# putP Sodium/proline symporter in Acinetobacter baumannii

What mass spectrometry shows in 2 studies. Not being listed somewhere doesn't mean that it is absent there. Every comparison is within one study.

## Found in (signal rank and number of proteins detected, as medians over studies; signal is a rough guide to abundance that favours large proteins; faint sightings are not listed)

  cultured cells: #1100 of 2300 (1 study)

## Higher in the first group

  Acinetobacter baumannii ATCC 19606 cells; xanthocillin X-resistant mutants vs wild type: 1.6x (n=4)

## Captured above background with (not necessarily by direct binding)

  Acinetobacter baumannii ATCC 17978 cultures, streptavidin pull-downs after photoaffinity labelling; 1x MIC photoaffinity probe with UV vs the same probe without UV: quantified only in 1x probe (n=4)